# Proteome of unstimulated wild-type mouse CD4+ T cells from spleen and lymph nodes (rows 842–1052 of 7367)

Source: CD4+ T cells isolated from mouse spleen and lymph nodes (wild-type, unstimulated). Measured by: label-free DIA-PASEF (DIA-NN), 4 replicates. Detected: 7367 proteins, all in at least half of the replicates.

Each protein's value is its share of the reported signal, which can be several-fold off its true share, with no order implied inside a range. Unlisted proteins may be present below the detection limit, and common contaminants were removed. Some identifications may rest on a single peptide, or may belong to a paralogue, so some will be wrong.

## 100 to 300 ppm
Abce1 (ATP-binding cassette sub-family E member 1) [P61222]; Abcf1 (ATP-binding cassette sub-family F member 1) [Q6P542]; Ablim1 (Actin-binding LIM protein 1) [Q8K4G5]; Acad10 (Acyl-CoA dehydrogenase family member 10) [Q8K370]; Ago2 (Protein argonaute-2) [Q8CJG0]; Akap8 (A-kinase anchor protein 8) [Q9DBR0]; Alkbh5 (RNA demethylase ALKBH5) [Q3TSG4]; Anxa7 (Annexin A7) [Q07076]; Ap1b1 (AP-1 complex subunit beta-1) [O35643]; Ap2m1 (AP-2 complex subunit mu) [P84091]; Apbb1ip (Amyloid beta A4 precursor protein-binding family B member 1-interacting protein) [Q8R5A3]; Aprt (Adenine phosphoribosyltransferase) [P08030]; Aqp1 (Aquaporin-1) [Q02013]; Arcn1 (Coatomer subunit delta) [Q5XJY5]; Arf1 (ADP-ribosylation factor 1) [P84078].
Arf4 (ADP-ribosylation factor 4) [P61750]; Arglu1 (Arginine and glutamate-rich protein 1) [Q3UL36]; Arhgap15 (Rho GTPase-activating protein 15) [Q811M1]; Arhgap25 (Rho GTPase-activating protein 25) [Q8BYW1]; Arpc5 (Actin-related protein 2/3 complex subunit 5) [Q9CPW4]; Babam1 (BRISC and BRCA1-A complex member 1) [Q3UI43]; Baz1b (Tyrosine-protein kinase BAZ1B) [Q9Z277]; Bles03 (UPF0696 protein C11orf68 homolog) [Q8VD62]; Blvrb (Flavin reductase (NADPH)) [Q923D2]; Bzw1 (eIF5-mimic protein 2) [Q9CQC6]; C1qbp (Complement component 1 Q subcomponent-binding protein, mitochondrial) [O35658]; Cad (Multifunctional protein CAD) [B2RQC6]; Camk2d (Calcium/calmodulin-dependent protein kinase type II subunit delta) [Q6PHZ2]; Canx (Calnexin) [P35564]; Casp3 (Caspase-3) [P70677].
Cbfb (Core-binding factor subunit beta) [Q08024]; Ccar2 (Cell cycle and apoptosis regulator protein 2) [Q8VDP4]; Cdc5l (Cell division cycle 5-like protein) [Q6A068]; Cdk11b (Cyclin-dependent kinase 11B) [P24788]; Cdkn1b (Cyclin-dependent kinase inhibitor 1B) [P46414]; Celf1 (CUGBP Elav-like family member 1) [P28659]; Celf2 (CUGBP Elav-like family member 2) [Q9Z0H4]; Cfdp1 (Craniofacial development protein 1) [O88271]; Cggbp1 (CGG triplet repeat-binding protein 1) [Q8BHG9]; Chd4 (Chromodomain-helicase-DNA-binding protein 4) [Q6PDQ2]; Chmp1b2 (Charged multivesicular body protein 1B2) [Q9CQD4]; Ckb (Creatine kinase B-type) [Q04447]; Copb1 (Coatomer subunit beta) [Q9JIF7]; Cox6b1 (Cytochrome c oxidase subunit 6B1) [P56391]; Cpne1 (Copine-1) [Q8C166].
Cse1l (Exportin-2) [Q9ERK4]; Ctsd (Cathepsin D) [P18242]; Ddx1 (ATP-dependent RNA helicase DDX1) [Q91VR5]; Dgka (Diacylglycerol kinase alpha) [O88673]; Dhrs4 (Dehydrogenase/reductase SDR family member 4) [Q99LB2]; Diaph1 (Protein diaphanous homolog 1) [O08808]; Dlst (Dihydrolipoyllysine-residue succinyltransferase component of 2-oxoglutarate dehydrogenase complex, mitochondrial) [Q9D2G2]; Dnm2 (Dynamin-2) [P39054]; Dync1h1 (Cytoplasmic dynein 1 heavy chain 1) [Q9JHU4]; Ebna1bp2 (Probable rRNA-processing protein EBP2) [Q9D903]; Ebp (3-beta-hydroxysteroid-Delta(8),Delta(7)-isomerase) [P70245]; Edf1 (Endothelial differentiation-related factor 1) [Q9JMG1]; Eef1e1 (Eukaryotic translation elongation factor 1 epsilon-1) [Q9D1M4]; Efhd2 (EF-hand domain-containing protein D2) [Q9D8Y0]; Eif3d (Eukaryotic translation initiation factor 3 subunit D) [O70194].
Eif3h (Eukaryotic translation initiation factor 3 subunit H) [Q91WK2]; Eif4b (Eukaryotic translation initiation factor 4B) [Q8BGD9]; Eif4g1 (Eukaryotic translation initiation factor 4 gamma 1) [Q6NZJ6]; Eif5 (Eukaryotic translation initiation factor 5) [P59325]; Erap1 (Endoplasmic reticulum aminopeptidase 1) [Q9EQH2]; Evl (Ena/VASP-like protein) [P70429]; Exosc2 (Exosome complex component RRP4) [Q8VBV3]; Farsb (Phenylalanine--tRNA ligase beta subunit) [Q9WUA2]; Fasn (Fatty acid synthase) [P19096]; Fen1 (Flap endonuclease 1) [P39749]; Fkbp5 (Peptidyl-prolyl cis-trans isomerase FKBP5) [Q64378]; Flnb (Filamin-B) [Q80X90]; Gabbr1 (Gamma-aminobutyric acid type B receptor subunit 1) [Q9WV18]; Gars1 (Glycine--tRNA ligase) [Q9CZD3]; Gimap7 (GTPase, IMAP family member 7) [Q8R379].
Glod4 (Glyoxalase domain-containing protein 4) [Q9CPV4]; Gltp (Glycolipid transfer protein) [Q9JL62]; Gmfb (Glia maturation factor beta) [Q9CQI3]; Gps1 (COP9 signalosome complex subunit 1) [Q99LD4]; Grap2 (GRB2-related adaptor protein 2) [O89100]; Grhpr (Glyoxylate reductase/hydroxypyruvate reductase) [Q91Z53]; Grpel1 (GrpE protein homolog 1, mitochondrial) [Q99LP6]; Hnrnpll (Heterogeneous nuclear ribonucleoprotein L-like) [Q921F4]; Hprt1 (Hypoxanthine-guanine phosphoribosyltransferase) [P00493]; Hsph1 (Heat shock protein 105 kDa) [Q61699]; Iws1 (Protein IWS1 homolog) [Q8C1D8]; Jakmip3 (Janus kinase and microtubule-interacting protein 3) [Q5DTN8]; Krt7 (Keratin, type II cytoskeletal 7) [Q9DCV7]; Lman2 (Vesicular integral-membrane protein VIP36) [Q9DBH5]; Lsm4 (U6 snRNA-associated Sm-like protein LSm4) [Q9QXA5].
Map4 (Microtubule-associated protein 4) [P27546]; Mark2 (Serine/threonine-protein kinase MARK2) [Q05512]; Max (Protein max) [P28574]; Maz (Myc-associated zinc finger protein) [P56671]; Mcm3 (DNA replication licensing factor MCM3) [P25206]; Mcm6 (DNA replication licensing factor MCM6) [P97311]; Mcm7 (DNA replication licensing factor MCM7) [Q61881]; Mcts1 (Malignant T-cell-amplified sequence 1) [Q9DB27]; Mpo (Myeloperoxidase) [P11247]; Mri1 (Methylthioribose-1-phosphate isomerase) [Q9CQT1]; Mtarc2 (Mitochondrial amidoxime reducing component 2) [Q922Q1]; Mtnd4 (NADH-ubiquinone oxidoreductase chain 4) [P03911]; Mtrex (Exosome RNA helicase MTR4) [Q9CZU3]; Myg1 (MYG1 exonuclease) [Q9JK81]; Naa10 (N-alpha-acetyltransferase 10) [Q9QY36].
Nans (N-acetylneuraminate-9-phosphate synthase) [Q99J77]; Nasp (Nuclear autoantigenic sperm protein) [Q99MD9]; Ndufa8 (NADH dehydrogenase [ubiquinone] 1 alpha subcomplex subunit 8) [Q9DCJ5]; Ndufb4 (NADH dehydrogenase [ubiquinone] 1 beta subcomplex subunit 4) [Q9CQC7]; Ndufv1 (NADH dehydrogenase [ubiquinone] flavoprotein 1, mitochondrial) [Q91YT0]; Npepl1 (Probable aminopeptidase NPEPL1) [Q6NSR8]; Npepps (Puromycin-sensitive aminopeptidase) [Q11011]; Nup205 (Nucleoporin 205) [A0A0J9YUD5]; Nup43 (Nucleoporin Nup43) [P59235]; Nxf1 (Nuclear RNA export factor 1) [Q99JX7]; Ola1 (Obg-like ATPase 1) [Q9CZ30]; Pdap1 (28 kDa heat- and acid-stable phosphoprotein) [Q3UHX2]; Pf4 (Platelet factor 4) [Q9Z126]; Pgls (6-phosphogluconolactonase) [Q9CQ60]; Plec (Plectin) [Q9QXS1].
Plp2 (Proteolipid protein 2) [Q9R1Q7]; Pnkp (Bifunctional polynucleotide phosphatase/kinase) [Q9JLV6]; Poldip3 (Polymerase delta-interacting protein 3) [Q8BG81]; Por (NADPH--cytochrome P450 reductase) [P37040]; Ppp1r18 (Phostensin) [Q8BQ30]; Ppp2r2a (Serine/threonine-protein phosphatase 2A 55 kDa regulatory subunit B alpha isoform) [Q6P1F6]; Ppp6c (Serine/threonine-protein phosphatase 6 catalytic subunit) [Q9CQR6]; Prpf31 (U4/U6 small nuclear ribonucleoprotein Prp31) [Q8CCF0]; Prpf6 (Pre-mRNA-processing factor 6) [Q91YR7]; Prps1 (Ribose-phosphate pyrophosphokinase 1) [Q9D7G0]; Prss28 (Serine protease 28) [A0A0R4IZZ8]; Psmb2 (Proteasome subunit beta type-2) [Q9R1P3]; Psmc4 (26S proteasome regulatory subunit 6B) [P54775]; Psmd12 (26S proteasome non-ATPase regulatory subunit 12) [Q9D8W5]; Psph (Phosphoserine phosphatase) [Q99LS3].
Ptpn1 (Tyrosine-protein phosphatase non-receptor type 1) [P35821]; Purb (Transcriptional regulator protein Pur-beta) [O35295]; Qdpr (Dihydropteridine reductase) [Q8BVI4]; Rab14 (Ras-related protein Rab-14) [Q91V41]; Rab5b (Ras-related protein Rab-5B) [P61021]; Rad23b (UV excision repair protein RAD23 homolog B) [P54728]; Rbm25 (RNA-binding protein 25) [B2RY56]; Rbm39 (RNA-binding protein 39) [Q8VH51]; Rdx (Radixin) [P26043]; Rigi (Antiviral innate immune response receptor RIG-I) [Q6Q899]; Rnh1 (Ribonuclease inhibitor) [Q91VI7]; Rnmt (mRNA cap guanine-N(7) methyltransferase) [Q9D0L8]; Rpa1 (Replication protein A 70 kDa DNA-binding subunit) [Q8VEE4]; Rpl38 (Large ribosomal subunit protein eL38) [Q9JJI8]; Rpl39 (Large ribosomal subunit protein eL39) [P62892].
Rplp2 (Large ribosomal subunit protein P2) [P99027]; Rprd1b (Regulation of nuclear pre-mRNA domain-containing protein 1B) [Q9CSU0]; Rps27l (Small ribosomal subunit protein eS27-like) [Q6ZWY3]; Rrp12 (RRP12-like protein) [Q6P5B0]; Rrp9 (U3 small nucleolar RNA-interacting protein 2) [Q91WM3]; Rsu1 (Ras suppressor protein 1) [Q01730]; S100a13 (Protein S100-A13) [P97352]; S100a4 (Protein S100-A4) [P07091]; Sae1 (SUMO-activating enzyme subunit 1) [Q9R1T2]; Safb2 (Scaffold attachment factor B2) [Q80YR5]; Sars1 (Serine--tRNA ligase, cytoplasmic) [P26638]; Sart3 (Spliceosome associated factor 3, U4/U6 recycling protein) [Q9JLI8]; Satb1 (DNA-binding protein SATB1) [Q60611]; Scamp3 (Secretory carrier-associated membrane protein 3) [O35609]; Selenoh (Selenoprotein H) [Q3UQA7].
Septin6 (Septin-6) [Q9R1T4]; Sltm (SAFB-like transcription modulator) [Q8CH25]; Snrnp40 (U5 small nuclear ribonucleoprotein 40 kDa protein) [Q6PE01]; Snrpa (U1 small nuclear ribonucleoprotein A) [Q62189]; Snrpf (Small nuclear ribonucleoprotein F) [P62307]; Spcs1 (Signal peptidase complex subunit 1) [Q9D958]; Srprb (Signal recognition particle receptor subunit beta) [P47758]; Ssr1 (Translocon-associated protein subunit alpha) [Q9CY50]; Stim1 (Stromal interaction molecule 1) [P70302]; Sting1 (Stimulator of interferon genes protein) [Q3TBT3]; Stk10 (Serine/threonine-protein kinase 10) [O55098]; Stk24 (Serine/threonine-protein kinase 24) [Q99KH8]; Stmn1 (Stathmin) [P54227]; Strn (Striatin) [O55106]; Sucla2 (Succinate--CoA ligase [ADP-forming] subunit beta, mitochondrial) [Q9Z2I9].
Suclg2 (Succinate--CoA ligase [GDP-forming] subunit beta, mitochondrial) [Q9Z2I8]; Supt16h (FACT complex subunit SPT16) [Q920B9]; Tbca (Tubulin-specific chaperone A) [P48428]; Tet1 (Methylcytosine dioxygenase TET1) [Q3URK3]; Thyn1 (Thymocyte nuclear protein 1) [Q91YJ3]; Tial1 (Nucleolysin TIAR) [P70318]; Timm10 (Mitochondrial import inner membrane translocase subunit Tim10) [P62073]; Tiprl (TIP41-like protein) [Q8BH58]; Tnni2 (Troponin I, fast skeletal muscle) [P13412]; Tnnt3 (Troponin T, fast skeletal muscle) [Q9QZ47]; Trnt1 (CCA tRNA nucleotidyltransferase 1, mitochondrial) [Q8K1J6]; Ttc38 (Tetratricopeptide repeat protein 38) [A3KMP2]; Twf2 (Twinfilin-2) [Q9Z0P5]; Txndc5 (Thioredoxin domain-containing protein 5) [Q91W90]; Uaca (Uveal autoantigen with coiled-coil domains and ankyrin repeats) [Q8CGB3].
Uchl3 (Ubiquitin carboxyl-terminal hydrolase isozyme L3) [Q9JKB1]; Uggt1 (UDP-glucose:glycoprotein glucosyltransferase 1) [Q6P5E4]; Umps (Uridine 5'-monophosphate synthase) [P13439]; Usp5 (Ubiquitin carboxyl-terminal hydrolase 5) [P56399]; Usp7 (Ubiquitin carboxyl-terminal hydrolase 7) [Q6A4J8]; Vapa (Vesicle-associated membrane protein-associated protein A) [Q9WV55]; Vdac3 (Non-selective voltage-gated ion channel VDAC3) [Q60931]; Vps35 (Vacuolar protein sorting-associated protein 35) [Q9EQH3]; Wdr5 (WD repeat-containing protein 5) [P61965]; Xpo1 (Exportin-1) [Q6P5F9]; Xrcc5 (X-ray repair cross-complementing protein 5) [P27641]; Ybx1 (Y-box-binding protein 1) [P62960]; Yy1 (Transcriptional repressor protein YY1) [Q00899]; Zbp1 (Z-DNA-binding protein 1) [Q9QY24]; Znf22 (Zinc finger protein 22) [Q9ERU3].
Znf706 (Zinc finger protein 706) [Q9D115].